## EF-hand domain-containing protein (CHLRE_10g466650v5), Chlamydomonas reinhardtii

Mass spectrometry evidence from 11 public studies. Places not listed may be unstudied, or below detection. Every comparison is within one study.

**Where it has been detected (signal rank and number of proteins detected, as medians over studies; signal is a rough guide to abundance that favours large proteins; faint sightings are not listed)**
- cultured cells — #1600 of 2700 (9 studies, middle half 1200 to 1700)

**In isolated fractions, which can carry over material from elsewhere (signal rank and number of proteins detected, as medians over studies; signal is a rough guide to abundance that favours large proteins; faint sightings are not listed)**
- cultured cells, cilia — #25 of 820 (1 study)
- cilia — #56 of 1100 (1 study)

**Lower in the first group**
- Chlamydomonas reinhardtii CC-4349 cells grown photoautotrophically | very low CO2 (24 h) vs high CO2, in wild type | 1.6x (n=6)